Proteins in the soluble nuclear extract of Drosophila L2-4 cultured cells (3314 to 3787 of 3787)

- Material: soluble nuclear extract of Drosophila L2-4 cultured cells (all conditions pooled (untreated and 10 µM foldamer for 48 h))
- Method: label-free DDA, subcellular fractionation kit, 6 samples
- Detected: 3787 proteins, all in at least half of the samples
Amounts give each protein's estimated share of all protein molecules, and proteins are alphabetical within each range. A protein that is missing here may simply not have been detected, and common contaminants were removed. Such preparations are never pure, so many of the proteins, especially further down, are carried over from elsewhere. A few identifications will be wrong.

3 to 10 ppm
Gene	Protein name
betaTub85D	Tubulin beta-2 chain
CG-6428	Asparaginase
CG10336	Protein TIPIN homolog
CG30279	GH11358p
CG31957	Probable RNA-binding protein EIF1AD
Cul5	Cullin 5
Cyp6a8	Cytochrome P450 6a8
Cyp9f3	Cytochrome P450 9f3
D19A	D19A
Dmel\CG10550	Uncharacterized protein, isoform B
Dmel\CG1965	LD29489p
Dmel\CG5664	RE31086p
Dmel\CG6454	Uncharacterized protein, isoform D
dom	Helicase domino
EloA	Transcription elongation factor B polypeptide 3
FBgn 33734	LD23856p
kibra	Protein kibra
l(3)03670	Coiled-coil-helix-coiled-coil-helix domain containing 3
l(3)76BDm	FI18195p1
LTV1	Protein LTV1 homolog
Mekk1	Mekk1, isoform D
MetRS-m	Methionine--tRNA ligase, mitochondrial
mino	Minotaur, isoform B
Mondo	FI20159p1
Myb	Myb protein
Naglu	Alpha-N-acetylglucosaminidase
Nsun5	28S rRNA (cytosine-C(5))-methyltransferase
Pop1	FI18256p1
Reps	RALBP1 associated Eps domain containing, isoform B
RluA-2	RluA pseudouridine synthase 2, isoform C
rswl	Mitochondrial ribonuclease P protein 1 homolog
SCaMC	Short Calcium-binding mitochondrial carrier, isoform D
Sec8	Exocyst complex component 4
TAF1B	TATA box-binding protein-associated factor RNA polymerase I subunit B
Tes	Testin
Treh	Trehalase
WASp	RE12101p
wus	DnaJ homolog subfamily C member 22

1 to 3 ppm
Symbol	Name
11723	LD29420p
312	312, isoform A
65K	RRM domain-containing protein
Acox3	Acyl-coenzyme A oxidase
Ada	Adenosine deaminase-like protein
Alp12	Alkaline phosphatase
alpha-Cat	Catenin alpha
alpha-Est10	Carboxylic ester hydrolase
alpha-Man-Ib	alpha-1,2-Mannosidase
Amph	Endophilin-A
anon-EST:fe1H12	Uncharacterized protein, isoform E
anon-WO0118547.182	RE17452p
anon-WO0140519.201	LD40944p
anon-WO0140519.52	LD28380p
Apc2	Adenomatous polyposis coli 2, isoform B
ApepP	Xaa-Pro aminopeptidase ApepP
Arglu1	Arginine and glutamate-rich protein 1
armi	Probable RNA helicase armi
Arp6	Actin-related protein 6
asl	Asterless
Atg17	Autophagy-related 17, isoform B
Atg2	Autophagy-related 2, isoform A
Atg9	Autophagy-related protein 9
Atxn10	Ataxin-10
aub	Protein aubergine
Aven	Apoptosis and caspase activation inhibitor, isoform A
Bap170	Brahma associated protein 170kD
BcDNA:LD22339	5'-deoxynucleotidase HDDC2
BEST:LD19244	Uncharacterized protein, isoform B
bigmax	Bigmax
Blm	RecQ-like DNA helicase Blm
botv	Exostosin-3
BoYb	Putative ATP-dependent RNA helicase BoYb
BP1006	Adenosine 5'-monophosphoramidase HINT3
Br140	Bromodomain-containing protein homolog
brat	Protein brain tumor
Brat1	Integrator complex assembly factor Brat1
btz	Protein CASC3
c12.2	C12.2, isoform A
cal1	Chromosome alignment defect 1
Cdep	Moesin/ezrin/radixin homolog 1
CenB1A	Centaurin beta 1A
CenG1A	Centaurin-gamma-1A
Cenp-C	Centromeric protein-C, isoform B
Cfp1	CXXC-type zinc finger protein 1
Cftr	CF transmembrane conductance regulator, isoform A
CG10057	LD36051p
CG11572	Uncharacterized protein, isoform B
CG15117-RB	Beta-glucuronidase
CG1657	Receptor-mediated endocytosis protein 6 homolog
CG18479	protein-tyrosine-phosphatase
CG3038-RB	Hexosyltransferase
CG30491;CG30495	NADP-retinol dehydrogenase
CG30493;CG30496;l(2)08492	RE73310p
CG31035	WD repeat-containing protein 44
CG3527	Ribosomal RNA small subunit methyltransferase NEP1
CG4751	MPN domain-containing protein CG4751
CG5568	Uncharacterized protein, isoform C
CG5815	Protein SPT2 homolog
CG5995	LD37276p
CG6729	Nonsense-mediated mRNA decay factor SMG8
CG7840	Polyprenal reductase
cg7879	FI22004p1
CG8202	VPS35 endosomal protein sorting factor-like
CG9216	GH03748p2
cg9346	U2 snRNP-associated SURP motif-containing protein
CG9561	SD20656p
CG9630	Probable ATP-dependent RNA helicase DDX55 homolog
Chd1	Chromodomain-helicase-DNA-binding protein 1
chico	Insulin receptor substrate 1
CHKov2	CHK domain ov2
ClC-c	Chloride channel protein
Cog1	Conserved oligomeric Golgi complex subunit 1
Cog3	Conserved oligomeric Golgi complex subunit 3
Cog8	Conserved oligomeric Golgi complex subunit 8
Coq5	2-methoxy-6-polyprenyl-1,4-benzoquinol methylase, mitochondrial
Coq9	Ubiquinone biosynthesis protein COQ9, mitochondrial
crm	EG:95B7.9 protein
CT19169	GH09241p
CTCF	CTCF
Cyp28c1	Probable cytochrome P450 28c1
Cyp6a23	Probable cytochrome P450 6a23
D12	D12
defl	Integrator complex subunit 7
Dg	Dystroglycan
dgt1	KAT8 regulatory NSL complex subunit 2
dgt2	Augmin complex subunit dgt2
dgt4	Augmin complex subunit dgt4
didum	Dilute class unconventional myosin, isoform C
Dmc1	Uncharacterized protein, isoform A
Dmel\CG10463	tRNA-dihydrouridine(47) synthase
Dmel\CG10600	Uncharacterized protein, isoform C
Dmel\CG10914	RE23670p
Dmel\CG10927	LD07624p
Dmel\CG11839	ZNF380 coiled-coil domain-containing protein
Dmel\CG11929	Uncharacterized protein, isoform B
Dmel\CG11970	BcDNA.LD23876
Dmel\CG12093	AT02196p
Dmel\CG1344	Uncharacterized protein, isoform A
Dmel\CG14650	LD26442p
Dmel\CG14764	LD39211p
Dmel\CG15160	FI24106p1
Dmel\CG15747	FI21110p1
Dmel\CG1575	LD45266p
Dmel\CG15908	Synaptic plasticity regulator PANTS
Dmel\CG1637	Purple acid phosphatase
Dmel\CG16903	LD24704p
Dmel\CG17168	RE68879p
Dmel\CG1764	Dimethylargininase
Dmel\CG17652	rRNA-processing protein UTP23 homolog
Dmel\CG2063	LP07727p
Dmel\CG2186	Uncharacterized protein, isoform A
Dmel\CG2540	Gamma-glutamylcyclotransferase
Dmel\CG30069	SAXO downstream of blistered
Dmel\CG30373	GEO08456p1
Dmel\CG31800	Uncharacterized protein
Dmel\CG3198	RH42690p
Dmel\CG32176	Uncharacterized protein
Dmel\CG33217	RE15216p
Dmel\CG3356	HECT-type E3 ubiquitin transferase
Dmel\CG3744	Uncharacterized protein, isoform E
Dmel\CG3907	GH07226p
Dmel\CG4004	FI04012p
Dmel\CG4554	DRIM domain-containing protein
Dmel\CG4822	FI05267p
Dmel\CG5742	LD29875p
Dmel\CG5783	GH05617p
Dmel\CG5828	4-phosphopantetheine phosphatase
Dmel\CG6144	LD37206p
Dmel\CG6218	GlcNAc kinase
Dmel\CG6695	Uncharacterized protein, isoform B
Dmel\CG6700	Uncharacterized protein, isoform A
Dmel\CG6843	Cir_N domain-containing protein
Dmel\CG6928	Uncharacterized protein, isoform C
Dmel\CG7518	Uncharacterized protein, isoform G
Dmel\CG7600	Protein FAM91A1
Dmel\CG7737	LD46713p
Dmel\CG7943	SD08549p
Dmel\CG8067	Arginine-hydroxylase NDUFAF5, mitochondrial
Dmel\CG8929	Uncharacterized protein, isoform C
Dmel\CG9114	LD21606p
Dmel\CG9205	LD10220p
Doa	Serine/threonine-protein kinase Doa
drosha	Drosha
Dus1	tRNA-dihydrouridine(16/17) synthase [NAD(P)(+)]-like
e(y)3	Supporter of activation of yellow protein
E2f2	Transcription factor E2F2
Eaf	Ell-associated factor Eaf
EDTP	BcDNA.LD23181
Efa6	PH and SEC7 domain-containing protein
Elp2	Elongator complex protein 2
emei	Emei
EMSY	BRCA2-interacting transcriptional repressor EMSY
enok	Histone acetyltransferase
Epg5	Ectopic P granules protein 5 homolog
exu	Maternal protein exuperantia
Fak	Focal adhesion kinase, isoform F
fat-spondin	F-spondin
fdl	Probable beta-hexosaminidase fdl
Flacc	Fl(2)d-associated complex component
fliI	Protein flightless-1
foi	Zinc transporter foi
Fsn	F-box/SPRY domain-containing protein 1
FucT6	Alpha-(1,6)-fucosyltransferase
FucTB	Alpha-(1,3)-fucosyltransferase B
G9a	G9a, isoform A
Gabat	(S)-3-amino-2-methylpropionate transaminase
Galk	GH11113p
galla-1	MIP18 family protein galla-1
GATAd	FI19405p1
GatB	Glutamyl-tRNA(Gln) amidotransferase subunit B, mitochondrial
Gga	Golgi-localized, gamma-adaptin ear containing, ARF binding protein
Girdin	Girdin, isoform B
Golgin104	Golgin 104
Graf	Rho GTPase-activating protein Graf
gry	Trafficking protein particle complex subunit 11
GstD9	Glutathione S transferase D9, isoform A
Hakai	E3 ubiquitin-protein ligase Hakai
HDAC4	Histone deacetylase
Heatr5	HEAT repeat-containing protein 5A
Hel89B	Helicase 89B, isoform B
Helz	Helicase with zinc finger, isoform B
Hil	Hillarin
hob	Protein hobbit
HUWE1	HECT-type E3 ubiquitin transferase
Hydr1	Alpha/beta hydrolase 1, isoform B
IKKepsilon	FI05319p
Ing5	Inhibitor of growth protein 5
Inr-a	Pcf11 cleavage and polyadenylation factor subunit, isoform E
IntS1	Integrator complex subunit 1
IntS2	Integrator complex subunit 2
Irc	GH11385p
Irk1	Inwardly rectifying potassium channel 1, isoform C
JhI-26	Juvenile hormone-inducible protein 26
Kat60	Katanin p60 ATPase-containing subunit A1
Kdm2	JmjC domain-containing histone demethylation protein 1
Klp31E	Kinesin-like protein at 31E, isoform E
Klp67A	Kinesin-like protein at 67A, isoform A
Ku80	ATP-dependent DNA helicase II subunit 2
kuz	ADAM10 endopeptidase
l(2)37Cb	RNA helicase
l(2)37Cd	Lethal (2) 37Cd
l(2)k01209	Uridine kinase
L2HGDH	L-2-hydroxyglutarate dehydrogenase, mitochondrial
lat	Origin recognition complex subunit 3
mal	Molybdenum cofactor sulfurase
March5	E3 ubiquitin-protein ligase MARCHF5
mdcds_8484	Serine/threonine-protein kinase 11-interacting protein
mdlc	CG4973 protein
mew	Integrin alpha-PS1
mgl	Megalin, isoform A
mIF2	FI21480p1
Mis12	Mis12
mldr	Mitochondrial ribonuclease P catalytic subunit
Mocs2B	Molybdopterin synthase catalytic subunit
mRpL54	Large ribosomal subunit protein mL54
msl-1	Protein male-specific lethal-1
mTerf3	Transcription termination factor 3, mitochondrial
mTerf5	Transcription termination factor 5, mitochondrial
mtm	Phosphatidylinositol-3,5-bisphosphate 3-phosphatase
mtTFB2	Dimethyladenosine transferase 2, mitochondrial
Mul1	Mitochondrial E3 ubiquitin protein ligase 1
mxc	Multi sex combs, isoform A
Myt1	Membrane-associated tyrosine- and threonine-specific cdc2-inhibitory kinase
Naa35	N-alpha-acetyltransferase 35, NatC auxiliary subunit homolog
NdufAF1	Complex I intermediate-associated protein 30, mitochondrial
nej	Histone acetyltransferase
Nkap	NF-kappa-B-activating protein
nonA-l	Protein no-on-transient A
Nuak	FI03914p
Oatp74D	Solute carrier organic anion transporter family member 74D
obe	Obelus
Orc1	Origin recognition complex subunit 1
pasha	Partner of drosha, isoform B
pbl	MIP14634p
Pde11	Dual 3',5'-cyclic-AMP and -GMP phosphodiesterase 11
Pdss2	Decaprenyl diphosphate synthase subunit 2, isoform A
Pdxk	Pyridoxal kinase
pea	ATP-dependent RNA helicase DHX8
Pepck1	Phosphoenolpyruvate carboxykinase [GTP]
Pex12	Peroxisome assembly protein 12
Pi3K92E	PI-3 kinase
PI4KIIIalpha	1-phosphatidylinositol 4-kinase
Piezo	Piezo-type mechanosensitive ion channel component
Pkd2	MIP30126p
PlexB	Plexin-B
Plp	Pericentrin-like protein, isoform O
pog	Smog, isoform B
Polr3A	DNA-directed RNA polymerase subunit
Polr3B	DNA-directed RNA polymerase III subunit RPC2
Ppcs	Phosphopantothenoylcysteine synthetase, isoform A
PQBP1	LD40504p
pst	Pastrel, isoform E
qkr58E-3	QKR58E-3
Qsox1	Sulfhydryl oxidase
Rab3-GAP	Rab3 GTPase-activating protein non-catalytic subunit
Rab30	Ras-related protein Rab-30
Ranbp16	Ran-binding protein 16
rdog	LD17001p
ref(2)P	Protein ref(2)P
Regnase-1	LD08718p
Rlb1	Rlb1
rod	Rough deal
Rtel1	Regulator of telomere elongation helicase 1 homolog
rudhira	Rudhira, isoform C
Sap130	Sin3A-associated protein 130, isoform F
Sbf	SET domain binding factor, isoform B
Sec5	Exocyst complex component 2
Sema1b	MIP07328p
Sfmbt	Polycomb protein Sfmbt
simj	LD33361p
sip1	Septin-interacting protein 1
Sirt2	NAD-dependent protein deacetylase Sirt2
sktl	Phosphatidylinositol 4-phosphate 5-kinase type-1 sktl
sl	1-phosphatidylinositol 4,5-bisphosphate phosphodiesterase gamma
Slu7	Pre-mRNA-splicing factor Slu7
Smr	Smrter, isoform D
SNF4Agamma	LD22662p
Spc105R	Spc105-related, isoform A
spg	Sponge, isoform D
spn-E	Probable ATP-dependent RNA helicase spindle-E
Spn88Ea	Serine protease inhibitor 88Ea
spri	Protein sprint
SREBP	LP12374p
Srrm1	Serine/arginine repetitive matrix protein 1
Su(var)2-HP2	Su(Var)2-HP2, isoform A
Su(z)12	Polycomb protein Su(z)12
Sulf1	Extracellular sulfatase SULF-1 homolog
Svil	Supervillin, isoform AE
T3dh	Probable hydroxyacid-oxoacid transhydrogenase, mitochondrial
Taf2	Transcription initiation factor TFIID subunit 2
tapas	MIP19735p
tgo	Aryl hydrocarbon receptor nuclear translocator homolog
timeout	Timeout
Tmem43	Transmembrane protein 43 homolog
TMS1	TMS1, isoform E
tou	Toutatis, isoform A
Tpc1	Mitochondrial thiamine pyrophosphate carrier
Tre1	Protein trapped in endoderm-1
Tret1	Trehalose transporter 1
Ttc1	Tetratricopeptide repeat protein 1
TTLL4A	Tubulin tyrosine ligase-like 4A, isoform K
Ube3a	HECT-type E3 ubiquitin transferase
Ubr1	E3 ubiquitin-protein ligase UBR1
Ufd4	E3 ubiquitin-protein ligase Ufd4
Ufsp1	Probable Ufm1-specific protease 1
unc-5	Netrin receptor unc-5
Upf2	RE04053p
Usp16-45	Ubiquitin carboxyl-terminal hydrolase 16/45
Usp30	Ubiquitin carboxyl-terminal hydrolase 30 homolog
Utx	Utx histone demethylase, isoform E
Vang	Vang-like protein
Vav	Protein vav
vir	Protein virilizer
Vps16A	Vacuolar protein sorting-associated protein 16 homolog
Vps16B	Vacuolar protein sorting-associated protein 16B
vret	Protein vreteno
wac	Augmin complex subunit wac
wde	BcDNA.LD26050
Wsck	Putative inactive tyrosine-protein kinase Wsck
xmas	Protein xmas
Xpd	General transcription and DNA repair factor IIH helicase subunit XPD
Yeti	Bucentaur
Zcchc7	Zinc finger CCHC-type containing 7
Zif	LD25151p
ZnT41F	LD05335p

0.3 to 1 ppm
Gene	Name
Apoltp	Apolipoprotein lipid transfer particle
B4	B4, isoform A
bark	Protein bark beetle
bdg	Sodium-dependent transporter bedraggled
Brd8	Bromodomain containing 8
CG10428	Glutathione S-transferase C-terminal domain-containing protein homolog
CG12084	Protein zer-1 homolog
CG1295	Uncharacterized protein, isoform C
CG17465	Uncharacterized protein, isoform C
CG2144-RA	GPI ethanolamine phosphate transferase 2
CG5253	LD12377p
CG5521	Probable Rho GTPase-activating protein CG5521
CG5608-RA	Protein VAC14 homolog
CG6934	Uncharacterized protein, isoform C
CG8135	LMBR1 domain-containing protein 2 homolog
CG9213	CWF19-like protein 2 homolog
CG9267-RA	Very-long-chain (3R)-3-hydroxyacyl-CoA dehydratase
CHES-1-like	Checkpoint suppressor 1-like, isoform C
cliff	Madf and zinc finger protein 1
cmet	CENP-meta, isoform F
Cog4	Conserved oligomeric Golgi complex subunit 4
Cont	Contactin
cwo	Transcription factor cwo
Dhc1	Uncharacterized protein, isoform E
Dmel\CG11883	LD42374p
Dmel\CG13605	LP20373p
Dmel\CG13667	NADPH-dependent diflavin oxidoreductase 1
Dmel\CG14450	RE67859p
Dmel\CG1824	Mitochondrial potassium channel ATP-binding subunit
Dmel\CG2926	PHD and RING finger domain-containing protein 1
Dmel\CG7565	FI19480p1
Dmel\CG7974	GM02612p
dor	Vacuolar protein sorting-associated protein 18 homolog
dRNF34	Uncharacterized protein, isoform A
Dys	Dystrophin, isoforms A/C/F/G/H
ear	ENL/AF9-related, isoform A
EG:100G10.1	EG:100G10.1 protein
EG:34F3.4	HEAT repeat-containing protein 6
eIF4G2	Eukaryotic translation initiation factor 4G2, isoform A
Eph	Receptor protein-tyrosine kinase
Esyt2	Extended synaptotagmin-like protein 2, isoform A
frj	Membrane-bound acylglycerophosphatidylinositol O-acyltransferase frj
fu12	1-acyl-sn-glycerol-3-phosphate acyltransferase
hang	Zinc finger protein hangover
HP5	Heterochromatin protein 5, isoform B
Hsl	Hormone-sensitive lipase, isoform A
IntS6	Integrator complex subunit 6
kug	Fat-like cadherin-related tumor suppressor homolog
lgs	Protein BCL9 homolog
Lrch	Leucine-rich repeat and calponin homology domain-containing protein
mbc	Myoblast city, isoform B
MED23	Mediator of RNA polymerase II transcription subunit 23
MED26	Mediator of RNA polymerase II transcription subunit 26
mei-P26	Protein meiotic P26
MESR4	Misexpression suppressor of ras 4, isoform D
Miga	Mitoguardin
mtTFB1	Dimethyladenosine transferase 1, mitochondrial
mus201	FI23547p1
Ncc69	Sodium chloride cotransporter 69, isoform E
nxf2	Nuclear RNA export factor 2
ocm	Over compensating males, isoform A
Pez	Pez, isoform A
pico	Pico, isoform B
pps	Protein partner of snf, isoform A
Prosap	Prosap, isoform D
Prp5	RNA helicase
Ptp69D	Tyrosine-protein phosphatase 69D
R5_2R:11947059..11948303	LD33689p
RasGAP1	GTPase-activating protein
raskol	Ras GTPase-activating protein raskol
RecQ5	DNA helicase
Rel	Nuclear factor NF-kappa-B p110 subunit
RhoGAP19D	Rho GTPase activating protein at 19D, isoform B
RhoGAP54D	FI17823p1
Rint1	RINT1-like protein
SCAP	Sterol regulatory element-binding protein cleavage-activating protein
Set1	Histone-lysine N-methyltransferase SETD1
sls	Titin
Smurf	E3 ubiquitin-protein ligase Smurf1
sov	Small ovary, isoform A
spd-2	BcDNA.LD24702
spdi	FI18193p1
su(sable)	Protein suppressor of sable
Su(var)3-7	Protein suppressor of variegation 3-7
sws	Neuropathy target esterase sws
Taf1	Transcription initiation factor TFIID subunit 1
Tfb1	General transcription factor IIH subunit 1
THADA	tRNA (32-2'-O)-methyltransferase regulator THADA
Tim22	Mitochondrial import inner membrane translocase subunit Tim22
Tpst	Protein-tyrosine sulfotransferase
tud	Protein tudor
Usp20-33	Ubiquitin carboxyl-terminal hydrolase
ValRS-m	Valyl-tRNA synthetase
wls	Protein wntless
X11L	LD29081p
zfh2	Zinc finger protein 2
Zir	LD20667p
Zmynd8	MYND-type zinc finger-containing chromatin reader Zmynd8

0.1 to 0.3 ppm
Gene	Description
ATP7	P-type Cu(+) transporter
ctrip	E3 ubiquitin-protein ligase TRIP12
elF-4A	Uncharacterized protein, isoform C
FAM21	WASH complex subunit 2
Ino80	Chromatin-remodeling ATPase INO80
jnj	Java no jive
LRP1	LDL receptor protein 1, isoform G
MICAL-like	LD45758p
nolo	No long nerve cord, isoform F
Pk92B	Apoptotic signal-regulating kinase 1, isoform B
Set2	Histone-lysine N-methyltransferase Set2

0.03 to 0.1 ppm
Gene	Description
Mhcl	Myosin heavy chain-like, isoform F